== SMC5-SMC6 complex localization factor protein 2 (SLF2) in Homo sapiens [Q8IX21] ==

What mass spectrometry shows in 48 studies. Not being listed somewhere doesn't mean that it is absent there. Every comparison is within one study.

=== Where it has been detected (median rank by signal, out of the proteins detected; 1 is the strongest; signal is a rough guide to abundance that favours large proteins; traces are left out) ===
  PANC-1 cells	no. 3500 of 8200 (2 studies, 2700 to 4200)
  Huh7 cells	no. 4000 of 9000 (2 studies, 2200 to 5900)
  CD4+ T cells	no. 3800 of 7700 (1 study)
  cancer cell lines	no. 3800 of 7300 (1 study)
  SUM159PT cells	no. 3800 of 7200 (1 study)
  melanoma	no. 4000 of 7300 (1 study)
  HEK293T cells	no. 4100 of 6300 (3 studies, 3000 to 4700)
  HepG2 cells	no. 4900 of 7700 (2 studies, 4800 to 5000)
  HEK293 cells	no. 5400 of 9000 (2 studies, 4900 to 6000)
  mesenchymal stem cells	no. 4800 of 6800 (1 study)
  induced pluripotent stem cells	no. 5200 of 8000 (1 study)
  1321N1 cells	no. 6300 of 11000 (1 study)
  T-REx-293 cells	no. 5700 of 8900 (1 study)
  MDA-MB-231 cells	no. 5600 of 8500 (2 studies, 5000 to 6200)
  LS180 cells	no. 6400 of 11000 (1 study)
  HCT116 cells	no. 7200 of 11000 (1 study)
  MDA-MB-468 cells	no. 7300 of 11000 (1 study)
  SK-MEL-28 cells	no. 7500 of 11000 (1 study)

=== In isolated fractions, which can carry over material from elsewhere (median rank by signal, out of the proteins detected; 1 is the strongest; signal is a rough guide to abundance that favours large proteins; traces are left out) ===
  HEK293T cells, REEP5-positive ER membrane vesicles	no. 1100 of 3700 (1 study)

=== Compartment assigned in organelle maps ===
  nucleus	NCI-H1568 cells, NCI-H1975 cells, NCI-H2009 cells, HEK293 cells
  nucleoplasm	HEK293 cells

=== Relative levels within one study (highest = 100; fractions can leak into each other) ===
  soft tissue cancer cell lines 100, biliary tract cancer cell lines 60, ovary cancer cell lines 53, upper aerodigestive tract cancer cell lines 51, down to thyroid cancer cells 26
  fractions of HEK293T cells: REEP5-positive ER membrane vesicles 100, microsomes 14, whole 9

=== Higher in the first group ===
  embryoid body differentiation vs undifferentiated stem cells — embryoid bodies differentiated from human H9 embryonic stem cells vs human H9 embryonic stem cells — 1.4x (n=3)
  IFN-γ (48 h) vs no IFN-γ, both with PTP4A1 siRNA — human NCI-H1944 lung adenocarcinoma cells — 1.6x (n=3)
  500 nM brequinar (7 days) vs DMSO — human PaTu-8902 pancreatic cancer cells — 1.6x (n=3)
  500 nM brequinar (24 h) vs DMSO — human PaTu-8988T pancreatic cancer cells — 1.3x (n=3)
  temozolomide for 6 days vs untreated — human U251 glioblastoma cells under continuous temozolomide treatment — 2x (n=5)

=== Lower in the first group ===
  EBV infection (2 days) vs uninfected — primary B cells isolated from human peripheral blood and cultured — 1.9x (n=3)
  covalent PIN1 inhibitor CL41 vs DMSO — cultured human cells — 1.5x (n=2)
  WEHI-092 (10 µM, 6 h) vs DMSO — human DLD-1 colorectal cancer cells — 7.8x (n=5)
  WEHI-092 (6 h) vs DMSO — human DLD-1 colorectal adenocarcinoma cells — 7.8x (n=5)
  RSL3 vs vehicle (DMSO) — human HT-1080 fibrosarcoma cells — 1.3x (n=3)
  PHD2 and GSTP1 double knockout vs control — human HT29 colorectal cancer cells — 1.8x (n=3)
  day 3 of neuronal differentiation vs undifferentiated iPSCs — human KOLF2.1J iPSCs differentiated into neurons in culture — 6.6x (n=5)
  palbociclib (7 days) vs DMSO, in serum-containing medium — human MDA-MB-231 breast cancer cells — 1.9x (n=2)
  palbociclib (7 days) vs DMSO, serum-free medium for the last 24 h — human MDA-MB-231 breast cancer cells — 1.6x (n=3)
  doxycycline-induced CDS2 knockout vs DMSO vehicle — human OMM2.5 uveal melanoma cells expressing Cas9 with a doxycycline-inducible CDS2 sgRNA — 1.3x (n=3)
  PRLX-93936 (500 nM, 10 h) vs DMSO — human PANC-1 pancreatic cancer cells — 1.7x (n=3)
  RMC-7977 (24 h) vs DMSO — human PANC-1 pancreatic cancer cells — 1.6x (n=3)
  RMC-7977 (168 h) vs DMSO — human PANC-1 pancreatic cancer cells — 2.5x (n=3)
  5 uM brequinar (24 h) vs DMSO — human PaTu-8988T pancreatic cancer cells — 1.4x (n=3)
  MVA infection (12 h) vs mock-infected (12 h) — PMA-differentiated human THP-1 macrophages — 1.6x (n=2)
  MVA infection with cytosine arabinoside (12 h) vs mock-infected (12 h) — PMA-differentiated human THP-1 macrophages — 1.4x (n=2)

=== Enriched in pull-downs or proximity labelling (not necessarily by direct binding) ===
  EdU-biotin nascent DNA pull-down vs no biotin-azide control — nascent DNA iPOND pull-downs from human HCT116 cells — quantified only in untreated (n=3)
  HBc-HA pull-down vs empty vector control pull-down — anti-HA pull-downs from human HepG2-NTCP cells transfected with empty vector or HA-tagged hepatitis B virus core protein — quantified only in HBc-HA (n=3)
  TurboID-PML wild type vs TurboID alone — streptavidin pull-downs from human U2OS cell lines stably expressing TurboID constructs — quantified only in PML WT (n=3)
  TurboID-PML wild type vs TurboID alone, both with arsenic trioxide — streptavidin pull-downs from human U2OS cell lines stably expressing TurboID constructs — quantified only in PML WT ATO (n=3)

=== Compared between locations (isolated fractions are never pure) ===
  nucleus vs cytosol, resting cells — Homo sapiens CD4+ T cells — 9.1x higher (n=3)

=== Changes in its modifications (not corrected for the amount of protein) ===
  S109 phosphorylation (Q8IX21): 10% serum (10 min) vs untreated — human cardiac myocytes (HCM) in culture — 3x lower (n=4)
  S109 phosphorylation (Q8IX21): vvDD-IL2 vaccinia virus infection vs mock — human PANC-1 pancreatic carcinoma cells — 1.8x lower (n=4)
  S109 phosphorylation (Q8IX21): copanlisib (24 h) vs vehicle control (24 h) — human pancreatic ductal adenocarcinoma cells — 2.1x lower (n=3)
  S109 phosphorylation (Q8IX21): copanlisib plus subasumstat (24 h) vs vehicle control (24 h) — human pancreatic ductal adenocarcinoma cells — 2.5x lower (n=3)
  S176 phosphorylation (Q8IX21): 10% serum (10 min) vs untreated — human cardiac myocytes (HCM) in culture — 5.2x higher (n=4)
  S176 phosphorylation (Q8IX21): 10% serum (10 min) vs untreated — human HaCaT cells — 8.5x higher (n=4)
  S176 phosphorylation (Q8IX21): vvDD-IL2 vaccinia virus infection vs mock — human PANC-1 pancreatic carcinoma cells — 1.8x lower (n=4)
  S20 phosphorylation (Q8IX21): 10% serum (10 min) vs untreated — human cardiac myocytes (HCM) in culture — 2.9x lower (n=4)
  S230 phosphorylation (Q8IX21): copanlisib plus subasumstat (24 h) vs vehicle control (24 h) — human pancreatic ductal adenocarcinoma cells — 1.8x lower (n=3)
  S317 phosphorylation (Q8IX21): 10% serum (10 min) vs untreated — human HaCaT cells — 4.8x higher (n=4)
  S317 phosphorylation (Q8IX21): copanlisib plus subasumstat (24 h) vs vehicle control (24 h) — human pancreatic ductal adenocarcinoma cells — 2.3x lower (n=3)
  S317 phosphorylation (Q8IX21): okadaic acid vs untreated — human retinal pigment epithelial cells — 2.1x lower (n=3)
  S319 phosphorylation (Q8IX21): 30 min anti-IgM stimulation vs unstimulated, both with DMSO solvent — human BL-2 Burkitt lymphoma cells — 1.4x higher (n=2)
  S340 phosphorylation (Q8IX21): 30 min anti-IgM stimulation vs unstimulated, both with DMSO solvent — human BL-2 Burkitt lymphoma cells — 2.1x higher (n=2)
  S340 phosphorylation (Q8IX21): 10% serum (10 min) vs untreated — human HaCaT cells — 6.1x higher (n=4)
  S340 phosphorylation (Q8IX21): vvDD-IL2 vaccinia virus infection vs mock — human PANC-1 pancreatic carcinoma cells — 1.8x higher (n=4)
  S340 phosphorylation (Q8IX21): copanlisib plus subasumstat (24 h) vs vehicle control (24 h) — human pancreatic ductal adenocarcinoma cells — 2.3x lower (n=3)
  S359 phosphorylation (Q8IX21): vvDD-IL2 vaccinia virus infection vs mock — human PANC-1 pancreatic carcinoma cells — 1.6x lower (n=4)
  S43 phosphorylation (Q8IX21): 30 min anti-IgM stimulation vs unstimulated, both with DMSO solvent — human BL-2 Burkitt lymphoma cells — 1.9x lower (n=2)
  S43 phosphorylation (Q8IX21): vvDD-IL2 vaccinia virus infection vs mock — human PANC-1 pancreatic carcinoma cells — 2.4x lower (n=4)
  S43 phosphorylation (Q8IX21): copanlisib plus subasumstat (24 h) vs vehicle control (24 h) — human pancreatic ductal adenocarcinoma cells — 2.1x lower (n=3)
  S444 phosphorylation (Q8IX21): copanlisib (24 h) vs vehicle control (24 h) — human pancreatic ductal adenocarcinoma cells — 1.8x lower (n=3)
  S444 phosphorylation (Q8IX21): copanlisib plus subasumstat (24 h) vs vehicle control (24 h) — human pancreatic ductal adenocarcinoma cells — 2.2x lower (n=3)
  S50 phosphorylation (Q8IX21): glucagon vs vehicle — human hepatocellular carcinoma cells, phosphopeptide-enriched — quantified only in glucagon (n=4)
  S555 phosphorylation (Q8IX21): 30 min anti-IgM stimulation vs unstimulated, both with DMSO solvent — human BL-2 Burkitt lymphoma cells — 1.5x higher (n=2)
  S568 phosphorylation (Q8IX21): 10% serum (10 min) vs untreated — human cardiac myocytes (HCM) in culture — 5.1x lower (n=4)
  S568 phosphorylation (Q8IX21): 10% serum (10 min) vs untreated — human DLD-1 cells — 9.9x lower (n=4)
  S568 phosphorylation (Q8IX21): vvDD-IL2 vaccinia virus infection vs mock — human PANC-1 pancreatic carcinoma cells — 1.4x lower (n=4)
  S578 phosphorylation (Q8IX21): 10% serum (10 min) vs untreated — human HaCaT cells — 4.9x higher (n=4)
  S653 phosphorylation (Q8IX21): 10% serum (10 min) vs untreated — human cardiac myocytes (HCM) in culture — 2.9x higher (n=4)
  S653 phosphorylation (Q8IX21): 10% serum (10 min) vs untreated — human HaCaT cells — 3x higher (n=4)
  S653 phosphorylation (Q8IX21): Salmonella infection (30 min) vs uninfected — human HCT116 cells — 4.4x higher (n=3)
  S653 phosphorylation (Q8IX21): Salmonella infection (2 h) vs uninfected — human HCT116 cells — 1.8x higher (n=3)
  S653 phosphorylation (Q8IX21): Salmonella infection for 2 h vs 30 min — human HCT116 cells — 2.5x lower (n=3)
  S653 phosphorylation (Q8IX21): 10% serum (10 min) vs untreated — human ML-1 cells — 1.8x higher (n=4)
  S68 phosphorylation (Q8IX21): 30 min anti-IgM stimulation vs unstimulated, both with DMSO solvent — human BL-2 Burkitt lymphoma cells — 1.4x lower (n=2)
  S68 phosphorylation (Q8IX21): vvDD-IL2 vaccinia virus infection vs mock — human PANC-1 pancreatic carcinoma cells — 1.4x lower (n=4)
  S68 phosphorylation (Q8IX21): copanlisib plus subasumstat (24 h) vs vehicle control (24 h) — human pancreatic ductal adenocarcinoma cells — 2x lower (n=3)
  S68 phosphorylation (Q8IX21): LB-100 (4 µM, 12 h) vs untreated — human SW-480 colorectal adenocarcinoma cells — 1.7x lower (n=4)
  S701 phosphorylation (Q8IX21): vvDD-IL2 vaccinia virus infection vs mock — human PANC-1 pancreatic carcinoma cells — 1.5x lower (n=4)
  S710 and/or T711 phosphorylation (Q8IX21): vvDD-IL2 vaccinia virus infection vs mock — human PANC-1 pancreatic carcinoma cells — 1.4x lower (n=4)
  S710 and/or T711 phosphorylation (Q8IX21): LB-100 (4 µM, 12 h) vs untreated — human SW-480 colorectal adenocarcinoma cells — 2.1x lower (n=4)
  T41 phosphorylation (Q8IX21): Prostetin (250 nM, 1 h) vs DMSO, both stimulated with bFGF — human D425 medulloblastoma cells — 1.6x higher (n=3)
  T551 phosphorylation (Q8IX21): MRTX1257 (24 h) vs DMSO — human NCI-H358 lung cancer cells — 2x lower (n=4)
  T551 phosphorylation (Q8IX21): vvDD-IL2 vaccinia virus infection vs mock — human PANC-1 pancreatic carcinoma cells — 1.9x lower (n=4)
  T551 phosphorylation (Q8IX21): DYRK1A(WT)-SFB overexpression vs parental — human RPE-1 retinal pigment epithelial cells — 4.6x lower (n=4)
  T551 phosphorylation (Q8IX21): kinase-dead DYRK1A(K188R)-SFB vs wild-type DYRK1A-SFB overexpression — human RPE-1 retinal pigment epithelial cells — 4.1x higher (n=4)
  Y656 phosphorylation (Q8IX21): 10% serum (10 min) vs untreated — human HaCaT cells — 20x lower (n=4)